== fbp (Fructose-bisphosphatase), Drosophila melanogaster ==

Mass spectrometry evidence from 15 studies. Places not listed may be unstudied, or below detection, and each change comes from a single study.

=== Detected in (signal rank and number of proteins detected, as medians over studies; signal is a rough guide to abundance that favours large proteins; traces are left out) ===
- prepupa  rank 350 of 6900 (1 study)
- midgut  rank 340 of 2400 (1 study)
- larva  rank 600 of 5100 (2 studies, 280 to 920)
- whole body  rank 580 of 3100 (3 studies, 520 to 630)
- head  rank 790 of 5300 (3 studies, 640 to 1100)
- male accessory gland  rank 650 of 1600 (1 study)
- female reproductive tract  rank 760 of 1700 (1 study)
- embryo  rank 820 of 1600 (1 study)
- flight muscle  rank 980 of 2200 (1 study)
- S2R+ cells  rank 1500 of 4200 (1 study)
- testis  rank 2600 of 5700 (1 study)

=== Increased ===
- dissected guts of adult male Drosophila melanogaster | P. entomophila infection (16 h) vs uninfected | 1.6× (n=5)
- dissected guts of adult female Drosophila melanogaster | P. entomophila infection (16 h) vs uninfected | 2.2× (n=5)

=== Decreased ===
- indirect flight muscles of adult Drosophila melanogaster | salm knockdown vs wild type | 1.7× (n=2)
- Drosophila S2R+ cells | Fl(2)d knockdown vs lacZ control knockdown | 1.6× (n=4)
- Drosophila S2R+ cells | Virilizer knockdown vs lacZ control knockdown | 1.6× (n=4)

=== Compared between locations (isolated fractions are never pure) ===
- Drosophila melanogaster | jump muscle vs flight muscle | 1.6× lower (n=2)